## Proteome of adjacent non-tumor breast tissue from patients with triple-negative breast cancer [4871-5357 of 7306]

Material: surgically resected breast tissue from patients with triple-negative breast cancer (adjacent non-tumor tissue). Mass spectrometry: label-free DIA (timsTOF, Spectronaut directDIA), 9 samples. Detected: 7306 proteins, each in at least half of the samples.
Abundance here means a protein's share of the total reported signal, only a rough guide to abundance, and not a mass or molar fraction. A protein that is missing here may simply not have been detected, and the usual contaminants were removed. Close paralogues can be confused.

B2RCC7 (cDNA, FLJ95989, highly similar to Homo sapiens six transmembrane epithelial antigen of the prostate 2 (STEAP2), mRNA): 10 ppm; MUC5B [Q9HC84]: 10 ppm; FRMD8 [Q9BZ67]: 10 ppm; NKIRAS2 [Q9NYR9]: 10 ppm; IKBKG [Q9Y6K9]: 10 ppm; ITPR2 [Q14571]: 10 ppm; PDCD11 [Q14690]: 10 ppm; UQCC1 [Q9NVA1]: 10 ppm; MRPL4 [Q9BYD3]: 10 ppm; SLC12A4 [Q9UP95]: 10 ppm; COX20 [Q5RI15]: 10 ppm; GFOD1 [Q9NXC2]: 10 ppm; USP8 [P40818]: 10 ppm; DENND10 [Q8TCE6]: 10 ppm; FNBP1 [Q96RU3]: 10 ppm; TMEM65 [Q6PI78]: 10 ppm; SDK1 [Q7Z5N4]: 10 ppm; NAT10 [Q9H0A0]: 10 ppm.
MAPKAPK3 [Q16644]: 10 ppm; NUMBL [Q9Y6R0]: 10 ppm; A0A5C2FTA2 (IGL c178_light_IGLV6-57_IGLJ7): 10 ppm; CYP2U1 [Q7Z449]: 10 ppm; RILP [Q96NA2]: 10 ppm; SLC15A4 [Q8N697]: 10 ppm; TP53BP2 [Q13625]: 10 ppm; Q5EFE5 (Anti-RhD monoclonal T125 gamma1 heavy chain): 10 ppm; SLC17A5 [Q9NRA2]: 10 ppm; CPSF4 [O95639]: 10 ppm; PPIL4 [Q8WUA2]: 10 ppm; UBA5 [Q9GZZ9]: 10 ppm; NMRK1 [Q9NWW6]: 10 ppm; ARFGAP2 [E9PN48]: 10 ppm; A0A5C2GK01 (IG c1003_heavy_IGHV3-30_IGHD5-12_IGHJ6): 10 ppm; EFR3A [Q14156]: 10 ppm; GK [P32189]: 10 ppm; TUBB1 [Q9H4B7]: 10 ppm.
TATDN3 [Q17R31]: 10 ppm; LRRN4CL [Q8ND94]: 10 ppm; COQ3 [Q9NZJ6]: 10 ppm; NDE1 [Q9NXR1]: 10 ppm; VPS8 [Q8N3P4]: 10 ppm; CROCC [Q5TZA2]: 10 ppm; OGT [O15294]: 10 ppm; GLMN [Q92990]: 10 ppm; ERCC2 [P18074]: 10 ppm; TRIM56 [Q9BRZ2]: 10 ppm; NCF1 [P14598]: 10 ppm; RNASEL [Q05823]: 10 ppm; ANKRD13A [Q8IZ07]: 10 ppm; POLR2I [P36954]: 10 ppm; CCDC51 [Q96ER9]: 10 ppm; PEAK1 [Q9H792]: 10 ppm; CTDSPL2 [Q05D32]: 10 ppm; Mgu [P10746]: 10 ppm.
NFATC1 [O95644]: 10 ppm; GNAZ [P19086]: 10 ppm; CGN [Q9P2M7]: 10 ppm; PWP1 [Q13610]: 10 ppm; ALKBH4 [Q9NXW9]: 10 ppm; NDUFAF5 [Q5TEU4]: 10 ppm; ALG6 [Q9Y672]: 10 ppm; TEX10 [Q9NXF1]: 10 ppm; MVD [P53602]: 10 ppm; IGFBP2 [P18065]: 10 ppm; FRG1 [Q14331]: 10 ppm; STX6 [O43752]: 10 ppm; PHKA2 [P46019]: 10 ppm; DNAJC21 [Q5F1R6]: 10 ppm; A0A5C2FW24 (IGL c844_light_IGLV3-21_IGLJ2): 10 ppm; MRPL53 [Q96EL3]: 10 ppm; RBM10 [P98175]: 10 ppm; MEMO1 [Q9Y316]: 10 ppm.
KCTD21 [Q4G0X4]: 10 ppm; EMC8 [O43402]: 10 ppm; THNSL1 [Q8IYQ7]: 10 ppm; ADGRL2 [A0A6I8PIV6]: 10 ppm; ABCD1 [P33897]: 10 ppm; CDH3 [P22223]: 10 ppm; GRIA2 [A0A994J6Y1]: 10 ppm; CHORDC1 [Q9UHD1]: 10 ppm; DAPK3 [O43293]: 10 ppm; NOTCH2 [Q04721]: 10 ppm; EGLN1 [R4RYZ7]: 10 ppm; TSR1 [Q2NL82]: 10 ppm; SIAE [Q9HAT2]: 10 ppm; KIT [P10721]: 10 ppm; PBLD [P30039]: 10 ppm; TMEM192 [Q8IY95]: 10 ppm; UBAP2L [Q14157]: 9.9 ppm; AKAP9 [A0A0A0MRF6]: 9.9 ppm.
RUFY3 [Q7L099]: 9.9 ppm; PAK4 [O96013]: 9.9 ppm; ATPAF1 [Q5TC12]: 9.9 ppm; EDEM3 [Q9BZQ6]: 9.9 ppm; GIGYF2 [Q6Y7W6]: 9.9 ppm; CNOT3 [O75175]: 9.9 ppm; CD8A [P01732]: 9.9 ppm; NUP153 [P49790]: 9.9 ppm; SCAF4 [O95104]: 9.9 ppm; NTN4 [Q9HB63]: 9.9 ppm; CEACAM1 [P13688]: 9.9 ppm; ZNF598 [Q86UK7]: 9.9 ppm; CWC27 [Q6UX04]: 9.9 ppm; EEFSEC [P57772]: 9.9 ppm; A0A7S5C4D8 (IGH c2884_heavy_IGHV1-69_IGHD3-10_IGHJ3): 9.9 ppm; PLXND1 [Q9Y4D7]: 9.9 ppm; BRIX1 [Q8TDN6]: 9.8 ppm; PIN4 [Q9Y237]: 9.8 ppm.
DNAJC7 [Q99615]: 9.8 ppm; BCL2 [P10415]: 9.8 ppm; PHLDB2 [Q86SQ0]: 9.8 ppm; SQSTM1 [Q13501]: 9.8 ppm; MFAP1 [P55081]: 9.8 ppm; ST14 [Q9Y5Y6]: 9.8 ppm; LRRFIP2 [Q9Y608]: 9.8 ppm; BCS1L [Q9Y276]: 9.8 ppm; ZW10 [O43264]: 9.8 ppm; POLR2K [P53803]: 9.8 ppm; LRATD2 [Q96KN1]: 9.8 ppm; ERC1 [Q8IUD2]: 9.8 ppm; DDR2 [Q16832]: 9.8 ppm; DHX57 [Q6P158]: 9.8 ppm; POF1B [Q8WVV4]: 9.8 ppm; DCAF1 [Q9Y4B6]: 9.8 ppm; NEFL [P07196]: 9.8 ppm; TMCO4 [Q5TGY1]: 9.8 ppm.
ZNF768 [Q9H5H4]: 9.8 ppm; HDAC7 [Q8WUI4]: 9.8 ppm; TMEM106B [Q8N353]: 9.8 ppm; BCL2L1 [Q07817]: 9.8 ppm; UBE2E3/UBE2E2 [Q969T4]: 9.7 ppm; LAS1L [Q9Y4W2]: 9.7 ppm; A0A5C2G287 (IGL c3279_light_IGKV1D-13_IGKJ4): 9.7 ppm; NIPSNAP3B [Q9BS92]: 9.7 ppm; YTHDC2 [Q9H6S0]: 9.7 ppm; HFE [A0AAQ5BHK7]: 9.7 ppm; OAZ2 [O95190]: 9.7 ppm; TBL3 [Q12788]: 9.7 ppm; CHMP1A [Q9HD42]: 9.7 ppm; SFXN2 [Q96NB2]: 9.7 ppm; ANKS1A [Q92625]: 9.7 ppm; AQR [O60306]: 9.7 ppm; KIRREL1 [Q96J84]: 9.7 ppm; PIGT [Q969N2]: 9.7 ppm.
CPZ [Q66K79]: 9.7 ppm; PNPLA8 [Q9NP80]: 9.7 ppm; WDR43 [Q15061]: 9.7 ppm; ROBO4 [Q8WZ75]: 9.7 ppm; RAB11FIP1 [Q6WKZ4]: 9.7 ppm; IDUA [P35475]: 9.7 ppm; GNE [Q9Y223]: 9.7 ppm; FUBP3 [Q96I24]: 9.6 ppm; ITGA4 [P13612]: 9.6 ppm; RAMAC [Q9BTL3]: 9.6 ppm; ARMC6 [Q6NXE6]: 9.6 ppm; SRRM2 [Q9UQ35]: 9.6 ppm; NUB1 [Q9Y5A7]: 9.6 ppm; UBE2R2 [Q712K3]: 9.6 ppm; ENPP1 [P22413]: 9.6 ppm; CCZ1B/CCZ1 [P86790]: 9.6 ppm; UBE3B [Q7Z3V4]: 9.6 ppm; RRM2B [Q7LG56]: 9.6 ppm.
ACSL5 [Q9ULC5]: 9.6 ppm; MED4 [Q9NPJ6]: 9.6 ppm; IRF9 [Q00978]: 9.6 ppm; RPS10 [P46783]: 9.6 ppm; PLIN5 [Q00G26]: 9.6 ppm; HPGD [P15428]: 9.6 ppm; CD99 [P14209]: 9.6 ppm; MTHFS [P49914]: 9.6 ppm; TSPAN14 [Q8NG11]: 9.6 ppm; DPY19L1 [A0A1B0GW05]: 9.6 ppm; MARCHF5 [Q9NX47]: 9.6 ppm; PPP2R5E [Q16537]: 9.6 ppm; NEFM [P07197]: 9.5 ppm; ADCY6 [O43306]: 9.5 ppm; PALD1 [Q9ULE6]: 9.5 ppm; NCDN [Q9UBB6]: 9.5 ppm; PIGO [Q8TEQ8]: 9.5 ppm; POMP [Q9Y244]: 9.5 ppm.
ARHGAP45 [Q92619]: 9.5 ppm; MAPRE3 [Q9UPY8]: 9.5 ppm; COG4 [Q6PIW8]: 9.5 ppm; FGFR1 [P11362]: 9.5 ppm; HLA-DMB [P28068]: 9.5 ppm; DPP8 [Q6V1X1]: 9.5 ppm; A0A7S5BXE2 (IGH c188_heavy_IGHV3-23_IGHD3-10_IGHJ4): 9.5 ppm; STK11IP [Q8N1F8]: 9.5 ppm; INPP5D [Q92835]: 9.5 ppm; DPY30 [Q9C005]: 9.5 ppm; LARP4B [A0A8I5KVU2]: 9.5 ppm; FLT1 [P17948]: 9.5 ppm; RPS6KA1 [Q15418]: 9.5 ppm; ASDURF [L0R819]: 9.5 ppm; FASTKD5 [Q7L8L6]: 9.5 ppm; FGGY [Q96C11]: 9.5 ppm; NUDCD1 [Q96RS6]: 9.5 ppm; CLINT1 [Q14677]: 9.5 ppm.
TPPP [O94811]: 9.5 ppm; PARP14 [Q460N5]: 9.5 ppm; CDK5 [Q00535]: 9.5 ppm; EXOSC7 [Q15024]: 9.4 ppm; MBL2 [P11226]: 9.4 ppm; C17orf75 [Q9HAS0]: 9.4 ppm; USP12/USP46 [O75317]: 9.4 ppm; OSBPL11 [Q9BXB4]: 9.4 ppm; CLDN5 [O00501]: 9.4 ppm; PLXNA1 [Q9UIW2]: 9.4 ppm; PPP6R3 [Q5H9R7]: 9.4 ppm; SLC16A1 [P53985]: 9.4 ppm; BCAP29 [Q9UHQ4]: 9.4 ppm; BYSL [Q13895]: 9.4 ppm; DOCK6 [Q96HP0]: 9.4 ppm; MGAT2 [Q10469]: 9.4 ppm; RBBP5 [Q15291]: 9.4 ppm; PHAX [Q9H814]: 9.4 ppm.
IFT140 [Q96RY7]: 9.4 ppm; DSC2 [Q02487]: 9.4 ppm; SPPL2A [Q8TCT8]: 9.4 ppm; SSBP3 [Q9BWW4]: 9.4 ppm; CAPN5 [O15484]: 9.4 ppm; LRRC25 [Q8N386]: 9.3 ppm; OXSM [Q9NWU1]: 9.3 ppm; SMN1 [Q16637]: 9.3 ppm; ARVCF [O00192]: 9.3 ppm; ITPR3 [Q14573]: 9.3 ppm; RPL7L1 [Q6DKI1]: 9.3 ppm; TRMT1 [Q9NXH9]: 9.3 ppm; A0A5C2G7I4 (IGH c572_heavy__IGHV3-21_IGHD5-18_IGHJ5): 9.3 ppm; DLC1 [Q96QB1]: 9.3 ppm; CHMP1B [Q7LBR1]: 9.3 ppm; ARHGAP31 [Q2M1Z3]: 9.3 ppm; BOD1L1 [Q8NFC6]: 9.3 ppm; ITPK1 [Q13572]: 9.3 ppm.
COQ6 [Q9Y2Z9]: 9.3 ppm; CLSTN2 [Q9H4D0]: 9.3 ppm; TXN2 [Q99757]: 9.3 ppm; CA8 [P35219]: 9.3 ppm; A0A5C2GTN8 (IG c1219_heavy_IGHV5-51_IGHD3-10_IGHJ3): 9.3 ppm; FHIT [P49789]: 9.3 ppm; ACSS1 [Q9NUB1]: 9.3 ppm; A0A5C2GPH4 (IG c1282_heavy_IGHV3-23_IGHD3-3_IGHJ4): 9.2 ppm; QTRT2 [Q9H974]: 9.2 ppm; TESC [Q96BS2]: 9.2 ppm; CARMIL1 [Q5VZK9]: 9.2 ppm; THAP11 [Q96EK4]: 9.2 ppm; TRAPPC11 [Q7Z392]: 9.2 ppm; HEXIM1 [O94992]: 9.2 ppm; PIK3AP1 [Q6ZUJ8]: 9.2 ppm; STAMBP [O95630]: 9.2 ppm; CD48 [P09326]: 9.2 ppm; COMMD8 [Q9NX08]: 9.2 ppm.
TRMT5 [Q32P41]: 9.2 ppm; PDCL3 [Q9H2J4]: 9.2 ppm; SNX8 [Q9Y5X2]: 9.2 ppm; GGCX [P38435]: 9.2 ppm; ARHGAP27 [A0A8I5KVA8]: 9.2 ppm; SCAMP1 [O15126]: 9.2 ppm; CNOT6L [Q96LI5]: 9.2 ppm; EVPL [Q92817]: 9.2 ppm; CARS2 [Q9HA77]: 9.2 ppm; RAB4B [M0R0X1]: 9.2 ppm; AHCYL2 [Q96HN2]: 9.2 ppm; MYL6B [P14649]: 9.2 ppm; TRIP4 [Q15650]: 9.2 ppm; MIPEP [Q99797]: 9.2 ppm; GOPC [Q9HD26]: 9.2 ppm; ADPGK [Q9BRR6]: 9.1 ppm; LUZP1 [Q86V48]: 9.1 ppm; NT5DC1 [Q5TFE4]: 9.1 ppm.
PRKCB [P05771]: 9.1 ppm; SNX7 [Q9UNH6]: 9.1 ppm; DEGS1 [O15121]: 9.1 ppm; EXOSC1 [Q9Y3B2]: 9.1 ppm; ZFR [Q96KR1]: 9.1 ppm; PLEK [P08567]: 9.1 ppm; FIBP [O43427]: 9.1 ppm; SYAP1 [Q96A49]: 9.1 ppm; AGPS [O00116]: 9.1 ppm; PSMG3 [Q9BT73]: 9.1 ppm; ANKMY2 [Q8IV38]: 9.1 ppm; KPNA2 [P52292]: 9.1 ppm; ORMDL3 [Q8N138]: 9.1 ppm; LARS2 [Q15031]: 9.1 ppm; ATP6V1B1 [P15313]: 9.1 ppm; TOP3B [O95985]: 9.1 ppm; A0A7S5BYP3 (IGH c898_heavy_IGHV3-73_IGHD4-17_IGHJ5): 9.1 ppm; MTX3 [Q5HYI7]: 9.1 ppm.
PREX1 [Q8TCU6]: 9.1 ppm; MICAL3 [Q7RTP6]: 9.1 ppm; PRP4K [Q13523]: 9.1 ppm; GSTM4 [Q03013]: 9.1 ppm; AGO3 [Q9H9G7]: 9.1 ppm; PLEKHA6 [Q9Y2H5]: 9.1 ppm; RAPGEF1 [Q13905]: 9 ppm; SORL1 [Q92673]: 9 ppm; ARHGAP25 [P42331]: 9 ppm; PARVB [Q9HBI1]: 9 ppm; SLC38A10 [Q9HBR0]: 9 ppm; A0A5C2GB68 (IGH + IGL c431_heavy_IGHV1-69_IGHD6-19_IGHJ3): 9 ppm; LEO1 [Q8WVC0]: 9 ppm; GPM6B [B7Z613]: 9 ppm; CCDC25 [Q86WR0]: 9 ppm; BOK [Q9UMX3]: 9 ppm; ECM2 [O94769]: 9 ppm; CHI3L2 [Q15782]: 9 ppm.
ACBD6 [Q9BR61]: 9 ppm; DOK2 [O60496]: 9 ppm; B4DJ53 (Dynamin-2): 9 ppm; GNA12 [Q03113]: 9 ppm; THOC7 [Q6I9Y2]: 9 ppm; NCAM1 [P13591]: 9 ppm; RIN1 [Q13671]: 9 ppm; ITM2B [Q9Y287]: 9 ppm; GSDME [O60443]: 9 ppm; ANKHD1 [Q8IWZ3]: 9 ppm; PRPF39 [Q86UA1]: 9 ppm; SEMA4B [Q9NPR2]: 9 ppm; Q5JC44 (KLHL9 protein): 9 ppm; Q59FY9 (procollagen-proline 3-dioxygenase): 9 ppm; POLR2L [P62875]: 9 ppm; ILKAP [Q9H0C8]: 9 ppm; PARP12 [Q9H0J9]: 8.9 ppm; Q5U0L9 (Homer protein homolog 3): 8.9 ppm.
WDR45B [Q5MNZ6]: 8.9 ppm; SLC39A11 [Q8N1S5]: 8.9 ppm; NOVA1 [P51513]: 8.9 ppm; IPO8 [O15397]: 8.9 ppm; TBK1 [Q9UHD2]: 8.9 ppm; OTUD7B [Q6GQQ9]: 8.9 ppm; CIAO3 [Q9H6Q4]: 8.9 ppm; PREPL [Q4J6C6]: 8.9 ppm; IGSF1 [Q8N6C5]: 8.9 ppm; SLIT3 [O75094]: 8.9 ppm; HEATR1 [B2RWN5]: 8.9 ppm; MPP2 [Q14168]: 8.9 ppm; PAXBP1 [Q9Y5B6]: 8.9 ppm; SCARB1 [B7ZKQ9]: 8.9 ppm; A0A5C2GKB6 (IG c1031_light_IGLV3-10_IGLJ3): 8.9 ppm; SMARCD2 [Q92925]: 8.9 ppm; HSPB7 [Q9UBY9]: 8.9 ppm; DNAJA4 [Q8WW22]: 8.9 ppm.
A0A5C2GMY4 (IG c604_light_IGKV2D-30_IGKJ1): 8.9 ppm; MRPL16 [Q9NX20]: 8.9 ppm; A0A5C2G5A9 (IGH c176_heavy__IGHV3-21_IGHD3-16_IGHJ5): 8.9 ppm; OTC [P00480]: 8.8 ppm; ELMO3 [Q96BJ8]: 8.8 ppm; ACVR1 [Q04771]: 8.8 ppm; WLS [Q5T9L3]: 8.8 ppm; SAMD9 [Q5K651]: 8.8 ppm; DNAAF5 [Q86Y56]: 8.8 ppm; S100A2 [P29034]: 8.8 ppm; AACS [Q86V21]: 8.8 ppm; PRX [Q9BXM0]: 8.8 ppm; HK3 [P52790]: 8.8 ppm; ATL1 [Q8WXF7]: 8.8 ppm; CDKN2A [P42771]: 8.8 ppm; CHRDL1 [Q9BU40]: 8.8 ppm; SYT1 [P21579]: 8.8 ppm; B3KM26 (Alpha-methylacyl-CoA racemase): 8.8 ppm.
MRPS35 [P82673]: 8.8 ppm; GNPTG [Q9UJJ9]: 8.8 ppm; RAB29 [O14966]: 8.8 ppm; VPS37C [A5D8V6]: 8.8 ppm; RNF40 [O75150]: 8.8 ppm; SEC22A [Q96IW7]: 8.8 ppm; AUP1 [Q9Y679]: 8.7 ppm; HEPH [Q9BQS7]: 8.7 ppm; A0A5C2GQF6 (IG c974_heavy_IGHV3-21_IGHD4-11_IGHJ3): 8.7 ppm; TFCP2 [Q12800]: 8.7 ppm; SGCB [Q16585]: 8.7 ppm; A0A5C2GDG4 (IGH + IGL c514_light_IGKV1-27_IGKJ1): 8.7 ppm; REPS1 [Q96D71]: 8.7 ppm; PIN1 [Q13526]: 8.7 ppm; C1orf50 [Q9BV19]: 8.7 ppm; DTNBP1 [Q96EV8]: 8.7 ppm; BRAP [Q7Z569]: 8.7 ppm; CUL7 [Q14999]: 8.7 ppm.
ASAP1 [Q9ULH1]: 8.7 ppm; B3KMQ6 (cDNA FLJ12172 fis, clone MAMMA1000684, highly similar to Opioid growth factor receptor): 8.7 ppm; MTMR12 [Q9C0I1]: 8.7 ppm; WDR24 [Q96S15]: 8.7 ppm; MRPS31 [Q92665]: 8.7 ppm; RPAP3 [Q9H6T3]: 8.7 ppm; A0A5C2FVL4 (IGL c1098_light_IGLV1-40_IGLJ3): 8.7 ppm; KPNA1 [P52294]: 8.7 ppm; VAC14 [Q08AM6]: 8.6 ppm; TFIP11 [Q9UBB9]: 8.6 ppm; NOVA2 [Q9UNW9]: 8.6 ppm; UBE4B [O95155]: 8.6 ppm; PHKG2 [P15735]: 8.6 ppm; PIP4K2B [P78356]: 8.6 ppm; ARB2A [Q8WUF8]: 8.6 ppm; TMEM87A [Q8NBN3]: 8.6 ppm; MYD88 [Q99836]: 8.6 ppm; GASK1B [Q6UWH4]: 8.6 ppm.
GFOD2 [Q3B7J2]: 8.6 ppm; ARHGEF15 [O94989]: 8.6 ppm; AAR2 [Q9Y312]: 8.6 ppm; INTS1 [Q8N201]: 8.6 ppm; PLAT [P00750]: 8.6 ppm; ZFPL1 [O95159]: 8.6 ppm; STX18 [Q9P2W9]: 8.6 ppm; DIP2C [Q9Y2E4]: 8.6 ppm; REL [Q04864]: 8.6 ppm; PLIN2 [Q99541]: 8.6 ppm; NHEJ1 [Q9H9Q4]: 8.6 ppm; RAI14 [Q9P0K7]: 8.6 ppm; MAPK13 [O15264]: 8.6 ppm; GAN [Q9H2C0]: 8.5 ppm; TCTN1 [Q2MV58]: 8.5 ppm; MAP3K5 [Q99683]: 8.5 ppm; TBC1D10A [Q9BXI6]: 8.5 ppm; TSC22D4 [Q9Y3Q8]: 8.5 ppm.
PARVG [Q9HBI0]: 8.5 ppm; A0A1U9X8P6 (Tripartite motif-containing protein 26): 8.5 ppm; DSG3 [P32926]: 8.5 ppm; NHERF2 [Q15599]: 8.5 ppm; USE1 [Q9NZ43]: 8.5 ppm; MRPL27 [Q9P0M9]: 8.5 ppm; FECH [P22830]: 8.5 ppm; ANAPC5 [Q9UJX4]: 8.5 ppm; DENND2D [Q9H6A0]: 8.5 ppm; NPR1 [P16066]: 8.5 ppm; MYCBP2 [O75592]: 8.5 ppm; BPHL [Q86WA6]: 8.5 ppm; GNL3 [Q9BVP2]: 8.5 ppm; NMNAT3 [A0A2R8YFG2]: 8.5 ppm; GTF2F2 [P13984]: 8.5 ppm; ANKRD44 [Q8N8A2]: 8.5 ppm; GCC1 [Q96CN9]: 8.5 ppm; ENSA [A0A1W2PRU0]: 8.4 ppm.
ARMC8 [Q8IUR7]: 8.4 ppm; CD302 [Q8IX05]: 8.4 ppm; PUS1 [Q9Y606]: 8.4 ppm; BICD2 [Q8TD16]: 8.4 ppm; EFCAB14 [O75071]: 8.4 ppm; NRDC [O43847]: 8.4 ppm; B4DUD4 (cDNA FLJ59988, highly similar to Ras-related protein Rab-2B): 8.4 ppm; CENPV [Q7Z7K6]: 8.4 ppm; INTS9 [Q9NV88]: 8.4 ppm; LPGAT1 [Q92604]: 8.4 ppm; TJAP1 [Q5JTD0]: 8.4 ppm; WUGSC:H_RG054D04.1 [O95036]: 8.4 ppm; TUBGCP4 [Q9UGJ1]: 8.4 ppm; HSF1 [Q00613]: 8.4 ppm; MTIF2 [P46199]: 8.4 ppm; DKFZp686M0562 [Q6MZL2]: 8.4 ppm; IGFBP7 [Q16270]: 8.4 ppm; STRN4 [Q9NRL3]: 8.4 ppm.
TAOK1 [Q7L7X3]: 8.4 ppm; SLC1A2 [P43004]: 8.4 ppm; NUP35 [Q8NFH5]: 8.4 ppm; PLRG1 [O43660]: 8.3 ppm; NCOA7 [Q8NI08]: 8.3 ppm; INTS3 [Q68E01]: 8.3 ppm; POLR2G [P62487]: 8.3 ppm; PLCB1 [Q9NQ66]: 8.3 ppm; CANT1 [Q8WVQ1]: 8.3 ppm; ELAC2 [Q9BQ52]: 8.3 ppm; RABEP2 [Q9H5N1]: 8.3 ppm; WWOX [Q9NZC7]: 8.3 ppm; PROM2 [Q8N271]: 8.3 ppm; WDR36 [Q8NI36]: 8.3 ppm; PLSCR3 [Q9NRY6]: 8.3 ppm; P4HA2 [Q05DA4]: 8.3 ppm; WDR26 [Q9H7D7]: 8.3 ppm; TRIM2 [A0A6Q8PEY7]: 8.3 ppm.
WDR44 [Q5JSH3]: 8.3 ppm; RNASET2 [O00584]: 8.3 ppm; BRF2 [Q9HAW0]: 8.3 ppm; PDK2 [Q15119]: 8.3 ppm; CRTC1 [Q6UUV9]: 8.3 ppm; TRAF2 [Q12933]: 8.3 ppm; IFT122 [A0A8I5KSN5]: 8.3 ppm; GALNT2 [Q10471]: 8.3 ppm; PAPPA [Q13219]: 8.3 ppm; POFUT2 [Q9Y2G5]: 8.3 ppm; TAF3 [Q5VWG9]: 8.3 ppm; PPWD1 [Q96BP3]: 8.3 ppm; NUP37 [Q8NFH4]: 8.3 ppm; INPP5A [Q14642]: 8.2 ppm; VPS33B [Q9H267]: 8.2 ppm; WDR3 [Q9UNX4]: 8.2 ppm; TAGLN3 [Q9UI15]: 8.2 ppm; NARS2 [Q96I59]: 8.2 ppm.
FCGR1A [P12314]: 8.2 ppm.